## RAB10, member RAS oncogene family (RAB10) in Macaca fascicularis

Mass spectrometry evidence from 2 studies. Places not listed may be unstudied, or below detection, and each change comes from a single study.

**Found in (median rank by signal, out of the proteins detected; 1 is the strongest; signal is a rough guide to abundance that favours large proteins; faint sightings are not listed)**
  cerebral cortex; no. 520 of 5300 (1 study)
  spinal cord; no. 610 of 5200 (1 study)

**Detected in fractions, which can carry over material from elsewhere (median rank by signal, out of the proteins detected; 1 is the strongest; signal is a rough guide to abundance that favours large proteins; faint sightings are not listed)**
  cerebral cortex, synaptosomes; no. 1100 of 7900 (1 study)